# Bos taurus SEC14L1, SEC14 like lipid binding 1

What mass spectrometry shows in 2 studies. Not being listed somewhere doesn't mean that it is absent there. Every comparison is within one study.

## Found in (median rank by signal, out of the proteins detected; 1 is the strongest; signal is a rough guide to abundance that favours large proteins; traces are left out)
• MDBK cells [rank 2000 of 3100 (1 study)]
• MDBK cells (Bos taurus with Caprine alphaherpesvirus 1) [rank 2200 of 3100 (1 study)]
• kidney [rank 3400 of 5200 (1 study)]